**soxB (Sarcosine oxidase subunit beta) in Pseudomonas aeruginosa [Q9HTE8]**

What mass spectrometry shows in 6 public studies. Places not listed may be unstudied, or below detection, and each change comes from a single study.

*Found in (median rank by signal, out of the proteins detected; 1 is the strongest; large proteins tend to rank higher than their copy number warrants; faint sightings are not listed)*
- pellicle biofilm | no. 1200 of 1800 (1 study)
- cultured cells (Pseudomonas aeruginosa with Pseudomonas phage WCHPA-P1) | no. 1800 of 3400 (1 study)
- cultured cells | no. 2500 of 4000 (4 studies, 960 to 3000)